eci1 Dodecenoyl-Coenzyme A delta isomerase (3,2 trans-enoyl-Coenzyme A isomerase) in Xenopus tropicalis [F7CKL9]

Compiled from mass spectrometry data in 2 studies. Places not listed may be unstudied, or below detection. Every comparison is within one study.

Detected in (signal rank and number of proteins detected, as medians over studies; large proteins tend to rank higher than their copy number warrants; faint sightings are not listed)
• embryo | rank 210 of 1900 (1 study)
• toe tip | rank 1100 of 2300 (1 study)
• back skin | rank 1100 of 2100 (1 study)
• toe tip with claw | rank 1300 of 2100 (1 study)